Metaproteome of the microbial community in oxygen-deficient groundwater from a karstic limestone aquifer (well H52, Hainich, Germany)

Groundwater was pumped from a well reaching the oxygen-poor, mudstone-dominated upper aquifer of a carbonate-rock aquifer system in central Germany. The water's microbes were collected on 0.2 µm filters, and their proteins were extracted, separated by gel, digested with trypsin and identified by tandem mass spectrometry. The study set out to learn which nitrifiers (complete ammonia oxidizers of the genus Nitrospira, ammonia-oxidizing bacteria and archaea) are active in these aquifers. Here the proteins were identified against genomes assembled from the aquifers' own metagenomes, and each one is named after its closest known relative and not after the organism actually in the well.

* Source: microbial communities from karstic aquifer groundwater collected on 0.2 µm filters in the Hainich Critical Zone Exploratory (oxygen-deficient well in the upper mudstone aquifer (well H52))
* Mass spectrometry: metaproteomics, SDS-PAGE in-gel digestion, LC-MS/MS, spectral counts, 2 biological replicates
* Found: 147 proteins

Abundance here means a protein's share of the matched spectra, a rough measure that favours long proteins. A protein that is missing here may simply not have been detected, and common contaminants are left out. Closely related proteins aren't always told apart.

1. KSU1_B0536, Alginate export domain-containing protein — 11%
2. KSU1_D0439, Putative hydrazine hydrolase A subunit — 6.8%
3. AYP45_04430, Nitrate oxidoreductase subunit alpha — 5.1%
4. AYP45_04445, Nitrate oxidoreductase subunit beta — 2.7%
5. AYP45_09000, Heme transporter CcmC — 2.5%
6. tuf, Elongation factor Tu — 2.2%
7. atpD, ATP synthase subunit beta — 2%
8. rpoC, DNA-directed RNA polymerase subunit beta' — 1.9%
9. KSU1_D0441, Putative hydrazine hydrolase C subunit — 1.9%
10. AYP45_16975, Elongation factor Tu — 1.8%
11. rho, Transcription termination factor Rho — 1.3%
12. KSU1_D0435, Hydrazine oxidoreductase HzoB — 1.3%, seen in 1 of 2
13. AYP45_08810, Hydroxylamine oxidoreductase — 1.3%
14. rpoB, DNA-directed RNA polymerase subunit beta — 1.2%, seen in 1 of 2
15. AYP45_00375, NDP-hexose 4-ketoreductase — 1.2%
16. KSU1_B0027, Nitrogen regulatory protein — 1.1%
17. KSU1_B0257, Nitrate oxidoreductase alpha subunit NarG — 1.1%
18. atpA, ATP synthase subunit alpha — 1%, seen in 1 of 2
19. A0A1V4AV62, Hydroxylamine oxidoreductase — 0.98%
20. metK, S-adenosylmethionine synthase — 0.98%
21. dnaK, Chaperone protein DnaK — 0.9%
22. pnp, Polyribonucleotide nucleotidyltransferase — 0.89%
23. groEL, Chaperonin GroEL — 0.87%, seen in 1 of 2
24. fhs, Formate--tetrahydrofolate ligase — 0.87%
25. KSU1_D0607, Oxidoreductase — 0.87%
26. AYP45_07505, Hydroxylamine oxidoreductase — 0.75%
27. AYP45_06295, Transcriptional regulator — 0.67%
28. KSU1_C0522, ABC transporter ATP-binding component — 0.66%
29. KSU1_D1005, Protein HflC — 0.65%
30. ahcY, Adenosylhomocysteinase — 0.64%
31. AYP45_12540, YNCE-like beta-propeller domain-containing protein — 0.62%, seen in 1 of 2
32. KSU1_B0260, Nitrate reductase beta subunit NarH — 0.62%, seen in 1 of 2
33. KSU1_D0030, Hemerythrin-like domain-containing protein — 0.59%
34. A0A1V4AV69, Transcriptional regulator — 0.59%
35. AYP45_15075, ATPase — 0.59%
36. KSU1_D0440, Putative hydrazine hydrolase B subunit — 0.55%, seen in 1 of 2
37. A0A1V4APH4, Putative K(+)-stimulated pyrophosphate-energized sodium pump — 0.53%
38. amb1395, Nitrite reductase from Paramagnetospirillum magneticum — 0.5%, seen in 1 of 2
39. H5410_053453, Tubulin beta chain from Solanum commersonii — 0.48%, seen in 1 of 2
40. KSU1_B0160, Cell division protein ATPase — 0.48%, seen in 1 of 2
41. H5410_034360, Actin from Solanum commersonii — 0.48%, seen in 1 of 2
42. KSU1_D0239, 25 kDa-heme protein large subunit — 0.47%
43. KSU1_D1006, Protein HflK — 0.47%
44. KSU1_D0226, CO-methylating acetyl-CoA synthase — 0.46%
45. AYP45_16395, Uncharacterized protein — 0.46%
46. AYP45_07500, Cytochrome c domain-containing protein — 0.46%
47. ilvC, Ketol-acid reductoisomerase (NADP(+)) — 0.45%
48. C8R21_105127, Ammonia monooxygenase subunit B from Nitrosospira multiformis — 0.44%, seen in 1 of 2
49. AYP45_09005, Hydrazine synthase alpha subunit middle domain-containing protein — 0.44%, seen in 1 of 2
50. secA, Protein translocase subunit SecA — 0.41%, seen in 1 of 2
51. KSU1_D0739, PEGA domain-containing protein — 0.4%
52. KSU1_B0443, superoxide dismutase — 0.4%
53. ilvE, Branched-chain-amino-acid aminotransferase — 0.4%
54. ftsH, ATP-dependent zinc metalloprotease FtsH — 0.4%
55. A0A1V4AQV2, OmpA-like domain-containing protein — 0.39%
56. groEL, Chaperonin GroEL from Escherichia coli — 0.39%
57. AYP45_04260, Glyceraldehyde-3-phosphate dehydrogenase — 0.39%
58. AYP45_14150, LemA family protein — 0.39%
59. AYP45_16430, Autoinducer 2 aldolase — 0.38%
60. AYP45_18305, Hydroxylamine oxidoreductase — 0.38%
61. groEL, Chaperonin GroEL from Nitrosospira multiformis — 0.37%, seen in 1 of 2
62. A2Z62_00165, RRM domain-containing protein — 0.37%, seen in 1 of 2
63. AYP45_05795, Porin — 0.37%, seen in 1 of 2
64. A2Z62_00500, DNA-directed RNA polymerase subunit — 0.37%, seen in 1 of 2
65. rpoB, DNA-directed RNA polymerase subunit beta from Nitrosospira multiformis — 0.37%, seen in 1 of 2
66. rpoA, DNA-directed RNA polymerase subunit alpha — 0.37%, seen in 1 of 2
67. A2Z62_01175, Type IV pili twitching motility protein PilT — 0.37%, seen in 1 of 2
68. A2Z62_01915, DUF8128 domain-containing protein — 0.37%, seen in 1 of 2
69. KSU1_C0108, Glutamine synthase — 0.34%, seen in 1 of 2
70. KSU1_D0220, Putative dihydropteroate synthase — 0.34%, seen in 1 of 2
71. rpsJ, Small ribosomal subunit protein uS10 — 0.33%
72. KSU1_C1684, Uncharacterized protein — 0.33%
73. thrS, Threonine--tRNA ligase — 0.33%
74. hslU, ATP-dependent protease ATPase subunit HslU — 0.33%
75. A0A1V4AWP4, Acetylornithine aminotransferase — 0.33%
76. eno, Enolase — 0.32%
77. AYP45_04535, Glutamine synthetase — 0.32%
78. tuf, Elongation factor Tu from Nitrosospira multiformis — 0.31%, seen in 1 of 2
79. fusA, Elongation factor G — 0.31%, seen in 1 of 2
80. groEL, Chaperonin GroEL from Paramagnetospirillum magneticum — 0.31%, seen in 1 of 2
81. tuf1, Elongation factor Tu from Paramagnetospirillum magneticum — 0.31%, seen in 1 of 2
82. mtnA, Methylthioribose-1-phosphate isomerase — 0.27%, seen in 1 of 2
83. rpsG, Small ribosomal subunit protein uS7 — 0.27%, seen in 1 of 2
84. KSU1_C0320, 30S ribosomal protein S1 — 0.27%, seen in 1 of 2
85. KSU1_B0368, Nucleoside diphosphate kinase — 0.27%, seen in 1 of 2
86. H5410_032144, Ubiquitin-like domain-containing protein from Solanum commersonii — 0.27%, seen in 1 of 2
87. KSU1_B0224, Aminotransferase — 0.27%
88. clpB, Chaperone protein ClpB — 0.27%
89. KSU1_C0338, histidine kinase — 0.27%
90. guaA, GMP synthase [glutamine-hydrolyzing] — 0.27%
91. KSU1_D0447, Biotin carboxylase — 0.27%
92. sat, Sulfate adenylyltransferase — 0.26%
93. AYP45_01480, Threonine synthase — 0.26%
94. A0A1V4AUM6, Molybdopterin-synthase adenylyltransferase — 0.26%
95. glyA, Serine hydroxymethyltransferase — 0.26%
96. AYP45_09745, PpiC domain-containing protein — 0.26%
97. AYP45_11615, Serine protease — 0.26%
98. AYP45_01205, Uncharacterized protein — 0.26%
99. A0A1V4AQM9, Large ribosomal subunit protein uL2 — 0.26%
100. AYP45_11035, Twitching motility protein PilT — 0.26%
101. rny, Ribonuclease Y — 0.26%
102. mreB, Cell shape-determining protein MreB — 0.26%
103. AYP45_01825, Formylmethanofuran dehydrogenase subunit E domain-containing protein — 0.25%, seen in 1 of 2
104. AYP45_01690, DNA-binding protein HU — 0.25%, seen in 1 of 2
105. rpsP, Small ribosomal subunit protein bS16 — 0.25%, seen in 1 of 2
106. A2Z62_02380, DNA-binding protein HU — 0.25%, seen in 1 of 2
107. A2Z62_02100, DNA recombination protein RmuC — 0.25%, seen in 1 of 2
108. AYP45_16390, DUF4340 domain-containing protein — 0.25%, seen in 1 of 2
109. KSU1_B0269, Rhamnogalacturonan lyase domain-containing protein — 0.21%, seen in 1 of 2
110. KSU1_B0261, Putative nitrate oxidoreductase gamma subunit — 0.21%, seen in 1 of 2
111. KSU1_B0033, Putative glutamate synthase — 0.21%, seen in 1 of 2
112. KSU1_D0694, Secretion pathway protein — 0.21%, seen in 1 of 2
113. KSU1_B0222, Phospho-2-dehydro-3-deoxyheptonate aldolase — 0.21%, seen in 1 of 2
114. H5410_063154, Tubulin alpha chain from Solanum commersonii — 0.21%, seen in 1 of 2
115. KSU1_D0444, Cytochrome b561 bacterial/Ni-hydrogenase domain-containing protein — 0.21%, seen in 1 of 2
116. cysS, Cysteine--tRNA ligase — 0.21%, seen in 1 of 2
117. KSU1_C1687, 3-oxoacyl-[acyl-carrier-protein] synthase 2 — 0.21%, seen in 1 of 2
118. gyrB, DNA gyrase subunit B — 0.21%, seen in 1 of 2
119. KSU1_B0630, Cysteine desulfurase — 0.21%, seen in 1 of 2
120. hemL, Glutamate-1-semialdehyde 2,1-aminomutase — 0.21%, seen in 1 of 2
121. KSU1_C0935, Thioredoxin peroxidase — 0.2%
122. nuoD, NADH-quinone oxidoreductase subunit D — 0.2%
123. KSU1_C1590, 3-oxoacyl-[acyl-carrier-protein] reductase — 0.2%
124. AYP45_14605, Phosphomethylpyrimidine synthase — 0.19%
125. A0A1V4ARL8, Aspartokinase — 0.19%
126. AYP45_08475, Glutamate synthase (NADPH), homotetrameric — 0.19%
127. AYP45_04450, Cytochrome c-552/DMSO reductase-like haem-binding domain-containing protein — 0.19%
128. pgk, Phosphoglycerate kinase — 0.19%
129. A0A1V4AW15, Small ribosomal subunit protein uS2 — 0.19%
130. AYP45_04425, Rhamnogalacturonan lyase domain-containing protein — 0.19%
131. argG, Argininosuccinate synthase — 0.19%
132. AYP45_05285, Alcohol dehydrogenase — 0.19%
133. A0A1V4AUQ2, Transcription termination factor NusA — 0.19%
134. A0A1V4ASQ6, Carbon monoxide dehydrogenase — 0.19%
135. rplK, Large ribosomal subunit protein uL11 — 0.19%
136. A0A1V4APG7, Cofactor-independent phosphoglycerate mutase — 0.19%
137. pyrC, Dihydroorotase — 0.19%
138. prs, Ribose-phosphate pyrophosphokinase — 0.19%
139. AYP45_08790, 4Fe-4S ferredoxin-type domain-containing protein — 0.19%, seen in 1 of 2
140. recA, Protein RecA — 0.19%, seen in 1 of 2
141. atpD, ATP synthase subunit beta from Paramagnetospirillum magneticum — 0.19%, seen in 1 of 2
142. AYP45_06665, Cache domain-containing protein — 0.19%, seen in 1 of 2
143. AYP45_08960, FMN-binding glutamate synthase family protein — 0.19%, seen in 1 of 2
144. infB, Translation initiation factor IF-2 — 0.19%, seen in 1 of 2
145. SAMN05216402_0228, Nitrogen regulatory protein P-II family from Nitrosospira multiformis — 0.19%, seen in 1 of 2
146. rpoC, DNA-directed RNA polymerase subunit beta' from Escherichia coli — 0.19%, seen in 1 of 2
147. SAMN05216402_0847, Glyceraldehyde-3-phosphate dehydrogenase from Nitrosospira multiformis — 0.19%, seen in 1 of 2

Much of the top of the list matches the energy metabolism of anaerobic ammonium-oxidizing (anammox) Planctomycetes: hydrazine synthase subunits, hydrazine oxidoreductase, several hydroxylamine oxidoreductase-like proteins and nitrite/nitrate oxidoreductase subunits. This fits a community that oxidizes ammonium without oxygen. Ammonia monooxygenase subunit B is also detected, and tubulin and actin show that eukaryotes are present, though their matches to named reference species are only approximate. Each value is a protein's share of the sample's spectral counts, not an absolute amount.